# Homogentisate 1,2-dioxygenase (HGD) in Homo sapiens

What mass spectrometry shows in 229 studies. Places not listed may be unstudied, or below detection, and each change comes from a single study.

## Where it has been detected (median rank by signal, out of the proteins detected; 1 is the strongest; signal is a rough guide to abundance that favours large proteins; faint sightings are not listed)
primary hepatocytes	rank 210 of 4900 (3 studies, 150 to 280)
liver	rank 270 of 4700 (21 studies, middle half 210 to 430)
hepatocytes	rank 260 of 3500 (7 studies, 190 to 340)
mammary xenograft tumor (Homo sapiens with Mus musculus)	rank 400 of 8100 (1 study)
hepatocyte spheroids	rank 260 of 3200 (3 studies, 210 to 440)
kidney tubulointerstitium	rank 450 of 6800 (1 study)
kidney cortex	rank 380 of 4600 (2 studies, 280 to 490)
seminal plasma	rank 180 of 780 (1 study)
HepaRG cells	rank 310 of 2200 (3 studies, 260 to 400)
bile	rank 310 of 2000 (2 studies, 220 to 400)
patient-derived tumoroids	rank 610 of 6600 (1 study)
kidney	rank 410 of 3000 (9 studies, middle half 300 to 630)
semen	rank 340 of 1300 (2 studies, 310 to 380)
UMRC-2 cells	rank 480 of 2400 (1 study)
metastatic pancreatic ductal adenocarcinoma tumor	rank 910 of 7000 (1 study)
Huh1 cells	rank 900 of 5900 (2 studies, 800 to 1000)
Huh-7 Lunet cells	rank 650 of 2700 (1 study)
Huh7 cells (Homo sapiens with Severe acute respiratory syndrome coronavirus 2)	rank 1100 of 7600 (1 study)
Huh7 cells	rank 1200 of 7400 (9 studies, middle half 920 to 1800)
ovarian tumor	rank 1100 of 6400 (1 study)
liver spheroids	rank 860 of 3700 (2 studies, 740 to 990)
C3A cells	rank 850 of 3400 (1 study)
pancreas	rank 1200 of 6300 (2 studies, 700 to 1600)
A549 cells (Homo sapiens with Simian adenovirus Y25 with Severe acute respiratory syndrome coronavirus 2)	rank 1200 of 6400 (1 study)
HepAD38 cells	rank 1000 of 4400 (1 study)
NUGC cells	rank 750 of 2200 (1 study)
HepG2 cells	rank 1300 of 6200 (19 studies, middle half 870 to 1600)
A549-hACE2 cells	rank 1400 of 6700 (1 study)
blood	rank 520 of 950 (1 study)
jejunal enteroids	rank 1400 of 6700 (1 study)
bronchoalveolar lavage fluid	rank 750 of 1800 (1 study)
HCCLM3 cells	rank 1400 of 5800 (1 study)
tubulointerstitium	rank 660 of 1300 (1 study)
intestinal epithelial cell monolayers	rank 1400 of 5500 (1 study)
pancreatic β-like cell spheroids	rank 910 of 2400 (1 study)
A549-hACE2 cells (Homo sapiens with Severe acute respiratory syndrome coronavirus 2)	rank 1500 of 6700 (1 study)
sperm	rank 1100 of 3300 (8 studies, middle half 730 to 1700)
pancreatic duct-like organoids	rank 1400 of 5200 (2 studies, 1100 to 1800)
liver microtissues	rank 760 of 1300 (1 study)
OE19 cells	rank 1200 of 3200 (1 study)
jejunal enterocytes	rank 1700 of 6200 (1 study)
kidney tubules	rank 1500 of 5000 (1 study)
decidua	rank 950 of 1900 (1 study)
urine	rank 1000 of 2100 (2 studies, 640 to 1400)
Caco-2 cells	rank 1600 of 4900 (6 studies, 740 to 2700)
skull	rank 1300 of 3300 (1 study)
JHOC-5 cells	rank 1900 of 6900 (2 studies, 1400 to 2400)
enteroids	rank 1900 of 6300 (1 study)
ovarian carcinoma	rank 1600 of 4400 (1 study)
NCI-H660 cells	rank 2300 of 9500 (1 study)
thyroid	rank 1100 of 1900 (1 study)
jejunal mucosa	rank 2000 of 6400 (1 study)
MKN cells	rank 1200 of 2200 (1 study)
A549-ACE2 cells (Homo sapiens with Severe acute respiratory syndrome coronavirus 2)	rank 1900 of 6000 (2 studies, 1600 to 2300)
Huh7 cells (Homo sapiens with SARS coronavirus)	rank 2000 of 6500 (1 study)
prostate	rank 1300 of 2500 (3 studies, 940 to 2400)
tear fluid	rank 1300 of 2700 (4 studies, 1200 to 1700)
A549 cells	rank 2100 of 6400 (23 studies, middle half 1100 to 2600)
SW1463 cells	rank 2400 of 8600 (1 study)
VL-17A cells	rank 2000 of 6100 (1 study)
A549-ACE2 cells	rank 2000 of 6000 (2 studies, 1600 to 2400)
uterine fluid	rank 1300 of 2400 (1 study)
colorectal cancer organoids	rank 2100 of 6200 (3 studies, 840 to 3200)
hepatocyte-like cells	rank 1600 of 3300 (1 study)
A-498 cells	rank 2400 of 7400 (1 study)
Huh7 cells (Homo sapiens with MERS coronavirus)	rank 2400 of 6900 (1 study)
Caco-2 cells (Homo sapiens with Severe acute respiratory syndrome coronavirus 2)	rank 2100 of 5100 (4 studies, 1600 to 3200)
pancreatic stroma	rank 1300 of 2000 (1 study)
Caki-2 cells	rank 1700 of 3300 (1 study)
pancreatic neuroendocrine neoplasm	rank 2600 of 7000 (1 study)
H1944 cells	rank 1600 of 2700 (1 study)
exocrine pancreas	rank 2400 of 5800 (2 studies, 1400 to 3300)
A549-ACE2 cells (Homo sapiens with Severe acute respiratory syndrome-related coronavirus)	rank 2400 of 5700 (1 study)
lung	rank 3000 of 8800 (1 study)
intestinal organoid monolayers (Homo sapiens with microbial community)	rank 2600 of 6300 (1 study)
pancreatic islets	rank 2700 of 6900 (1 study)
Calu-3 cells	rank 2800 of 7400 (2 studies, 2600 to 3000)
choroid plexus organoids	rank 2600 of 6300 (1 study)
liver metastasis	rank 2800 of 7000 (1 study)
Calu-3 cells (Homo sapiens with Severe acute respiratory syndrome coronavirus 2)	rank 2900 of 7400 (4 studies, 2500 to 3800)
colon	rank 2300 of 4800 (1 study)
bile duct	rank 2300 of 4600 (1 study)
Hep3B2.1-7 cells	rank 2800 of 6600 (1 study)
293T cells	rank 3000 of 7600 (1 study)
CD4+CCR6+ T cells	rank 2400 of 5000 (1 study)
Ishikawa cells	rank 2200 of 3900 (1 study)
293T cells (Homo sapiens with Severe acute respiratory syndrome coronavirus 2)	rank 3000 of 7600 (1 study)
platelets	rank 2100 of 3500 (4 studies, 1200 to 2400)
colon goblet cells	rank 2900 of 6800 (1 study)
LNCaP cells	rank 3300 of 8800 (1 study)
esophagus	rank 3000 of 6000 (1 study)
colorectal tumor	rank 3500 of 8000 (2 studies, 1500 to 5600)
22Rv1 cells	rank 3400 of 7300 (1 study)
LNCaP AI cells	rank 3300 of 6700 (1 study)
thyroid gland	rank 2600 of 4000 (1 study)
renal proximal tubular epithelial cells	rank 3500 of 7500 (1 study)
renal proximal tubular epithelial cells (Homo sapiens with BK polyomavirus)	rank 3600 of 7500 (1 study)
LS1034 cells	rank 3700 of 7900 (1 study)
exocrine pancreas parenchyma	rank 3300 of 5900 (1 study)
MDA-MB-415 cells	rank 2700 of 4000 (1 study)
colon organoids	rank 3900 of 7500 (1 study)
lung adenocarcinoma cells	rank 3800 of 7100 (2 studies, 2400 to 5100)
A549 cells (Homo sapiens with Severe acute respiratory syndrome coronavirus 2)	rank 3300 of 5500 (2 studies, 1900 to 4800)
transplanted colon organoids	rank 3700 of 6700 (1 study)
BT-474 cells	rank 3400 of 5800 (4 studies, 2400 to 5300)
A549 cells (Homo sapiens with Influenza A virus)	rank 4300 of 8600 (3 studies, 1900 to 4400)
SW620 cells	rank 3900 of 7200 (2 studies, 3700 to 4200)
TT cells	rank 4200 of 8100 (1 study)
HT-29 cells	rank 4600 of 9400 (2 studies, 4500 to 4700)
tumor	rank 3900 of 6200 (1 study)
kidney tubular epithelial cells	rank 5100 of 9200 (1 study)
myocardium	rank 4200 of 6000 (1 study)
SK-MEL-28 cells	rank 5600 of 11000 (1 study)
SW480 cells	rank 5100 of 7900 (1 study)
LS180 cells	rank 7100 of 11000 (1 study)

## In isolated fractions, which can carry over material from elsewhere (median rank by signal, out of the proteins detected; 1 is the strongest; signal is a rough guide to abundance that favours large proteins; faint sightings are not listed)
liver, low-speed pellet	rank 180 of 3600 (1 study)
liver, S9 fraction	rank 150 of 850 (1 study)
primary hepatocytes, culture medium	rank 170 of 870 (1 study)
liver, microsomes	rank 440 of 3800 (1 study)
seminal plasma, extracellular vesicles	rank 420 of 2200 (1 study)
liver, RIPA-soluble fraction	rank 460 of 2200 (1 study)
urine, extracellular vesicles	rank 540 of 2300 (2 studies, 400 to 680)
LS1034 cells, culture medium	rank 1100 of 5700 (1 study)
Huh7 cells, cytoplasm	rank 1100 of 5700 (1 study)

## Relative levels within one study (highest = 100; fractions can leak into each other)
liver cancer cell lines 100, kidney cancer cell lines 71, large intestine cancer cell lines 16, breast cancer cell lines 10, down to pleura cancer cell lines 7
HCC1569 cells 100, LCC2 cells 13, BT-549 cells 13, HCC1937 cells 9, down to MCF7 cells 6
HCC1419 cells 100, CAL-51 cells 20, BT-20 cells 13, HCC38 cells 13, down to MCF7 cells 8
NUGC cells 100, MKN cells 43, HFE cells 23
Huh7 cells 100, HuH-1 cells 93, PLC/PRF/5 cells 89, HepG2 cells 62, down to SNU-387 cells 2
HepG2 cells 100, A549 cells 16, RKO cells 1, K562 cells 1, down to GAMG cells 1
Huh7 cells 100, HuH-1 cells 93, PLC/PRF/5 cells 89, HepG2 cells 62, down to PH5CM-LTb1 cells 1
NCI-H1437 cells culture medium 100, NCI-H23 cells culture medium 22

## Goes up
human A549 lung adenocarcinoma cells; dexamethasone (1 µM, 48 h) vs untreated: 19x (n=4)
colon mucosa from surgical resections of humans; inflamed Crohn's disease vs non-IBD control: 1.8x (n=8)
conditioned medium of human DiFi colorectal cancer cells; 3D bioreactor vs 2D plate culture, exomeres: quantified only in Exomere 3D (n=3)
human HCC827 lung adenocarcinoma cells; gefitinib-resistant HCC827/GR vs parental HCC827: 3.9x (n=3)
induced hepatocytes differentiated from human iPSCs in culture vs human induced pluripotent stem cells; induced hepatocytes vs iPSCs, both control: quantified only in iHep control (n=5)
decellularized extracellular matrix deposited by iPSC-derived cardiac fibroblasts; pro-fibrotic conditions (no bFGF, higher seeding density) vs control (bFGF): 3.9x (n=3)
human KOLF2.1J iPSCs differentiated into neurons in culture; day 14 of neuronal differentiation vs undifferentiated iPSCs: 4.2x (n=5)
human KOLF2.1J iPSCs differentiated into neurons in culture; day 21 of neuronal differentiation vs undifferentiated iPSCs: 3.9x (n=5)
human KOLF2.1J iPSCs differentiated into neurons in culture; day 28 of neuronal differentiation vs undifferentiated iPSCs: 3.7x (n=5)
human Ff-I01 iPSCs differentiated into hepatocyte-like cells in 2D culture; day 17 of differentiation vs day 0 iPSCs: 7.4x (n=2)
human Ff-I01 iPSCs differentiated into hepatocyte-like cells in 2D culture; day 21 of differentiation vs day 0 iPSCs: 61x (n=3)
human jejunal enteroids derived from adult stem cells; basal-out suspension culture vs Matrigel culture, both in differentiation medium for 6 days: 2.6x (n=4)
human jejunal enteroids derived from adult stem cells; apical-out suspension culture vs Matrigel culture, both in differentiation medium for 6 days: 3.6x (n=4)
iPSC-derived human kidney organoids, cellular fraction; day 18 vs day 14 of differentiation: quantified only in day 18 (n=3)
iPSC-derived kidney organoids at day 25 of differentiation; hypoxia (1% O2, 48 h) then 5-day normoxic recovery vs normoxia at day 25: 1.6x (n=4)
fresh-frozen tumour tissue from patients with liver or bile duct cancers; hepatocellular carcinoma vs intrahepatic cholangiocarcinoma on normal liver: 8.4x (n=6)
pancreatic cells differentiated in vitro from human embryonic stem cell line HUES8; day 59 duct-like organoids vs day 13 pancreatic progenitors: 14x (n=3)
human SW1222 colorectal cancer cells; hypoxia vs normoxia, both at pH 7.4: 1.9x (n=3)
human SW620 colorectal adenocarcinoma cells vs human SW480 colorectal adenocarcinoma cells; SW620 vs SW480 cells: 1.9x (n=3)
human VCaP prostate cancer cells after 2 days in hormone-deprived medium; 1 nM R1881 for 28 h vs DMSO: 1.6x (n=3)

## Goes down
human Calu-3 lung adenocarcinoma cells; ancestral SARS-CoV-2 (7 days) vs UV-inactivated ancestral virus: 1.4x (n=3)
human Calu-3 lung adenocarcinoma cells; ancestral SARS-CoV-2 (7 days) vs not infected: 1.4x (n=3)
human Calu-3 lung adenocarcinoma cells; alpha variant SARS-CoV-2 (7 days) vs not infected: 1.7x (n=3)
laser-microdissected epithelial cells from human fallopian tube lesions and high-grade serous carcinoma; STIL vs FOXJ1-negative epithelium: 2.8x (n=8)
immature hepatocytes (day 16 of differentiation) derived from human embryonic stem cells; HNF4A DNA-binding domain deletion vs wild type, at day 16: quantified only in Day 16 WT (n=4)
3D spheroids of primary human hepatocytes; two weeks vs one week in culture, untreated: 1.8x (n=3)
human Huh7 hepatoma cells; MERS-CoV infection (24 h) vs mock: 1.3x (n=3)
proliferative early-passage human IMR90 lung fibroblasts; Inflachromene (5 days) vs untreated: quantified only in untreated (n=3)
human induced pluripotent stem cells 201B7 vs human dermal fibroblasts HDF1388 in culture; iPSC 201B7 vs parental dermal fibroblasts: quantified only in Fibroblasts (n=3)
human iPSC-derived microglia-like cells; 1000 nM PTN vs untreated: 2x (n=4)
adjacent non-tumour kidney tissue from patients with chromophobe renal cell carcinoma; chromophobe renal cell carcinoma tumour vs adjacent healthy kidney tissue: 3.9x (n=10)
liver tissue from patients with hepatocellular carcinoma; hepatocellular carcinoma tumor vs adjacent non-tumor tissue: 3.2x (n=124)
formalin-fixed paraffin-embedded liver tissue from patients with hepatocellular carcinoma; lymphocyte-rich hepatocellular carcinoma vs adjacent normal tissue: 3.6x (n=13)
immune cell-depleted cell pellets (tumor, hepatocyte and stromal cells) from liver tissue of patients with hepatocellular carcinoma; hepatocellular carcinoma tumor vs adjacent non-tumorous liver: 1.8x (n=29)
RIPA-soluble protein fraction of human liver tissue; severe alcohol-related hepatitis vs healthy liver: 1.8x (n=11)
early-stage non-small cell lung cancer tumours; squamous cell carcinoma vs adenocarcinoma: 2x (n=32)
early-stage non-small cell lung cancer tumours; large cell neuroendocrine carcinoma vs adenocarcinoma: 1.9x (n=10)

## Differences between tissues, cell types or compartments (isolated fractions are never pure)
conditioned medium of human DiFi colorectal cancer cells; exomeres vs extracellular vesicle pellet, 3D culture: 14x higher (n=3)
Homo sapiens; hepatic stellate cells vs hepatocytes: quantified only in Hepatocytes (n=3)
Homo sapiens; Huh-7 Lunet hepatoma cells vs HEK293 cells: quantified only in Huh-7 Lunet (n=4)
Homo sapiens; liver sinusoidal endothelial cells vs hepatocytes: quantified only in Hepatocytes (n=3)
Homo sapiens; ductal organoids vs exocrine tissue: 3.2x higher (n=2)
Homo sapiens; islets vs exocrine tissue, non-pregnant: 2x lower (n=6)